A8K032 (Translocating chain-associated membrane protein) in Homo sapiens

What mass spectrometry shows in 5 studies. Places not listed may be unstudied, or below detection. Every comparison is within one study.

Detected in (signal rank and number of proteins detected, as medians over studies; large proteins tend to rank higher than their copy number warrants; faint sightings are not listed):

coronary artery smooth muscle cells | rank 1200 of 3600 (2 studies, 1100 to 1300)
craniopharyngioma | rank 1900 of 5300 (1 study)
gingival fibroblasts (Homo sapiens with Human alphaherpesvirus 1) | rank 2000 of 5200 (1 study)
T2 cells | rank 2700 of 4700 (1 study)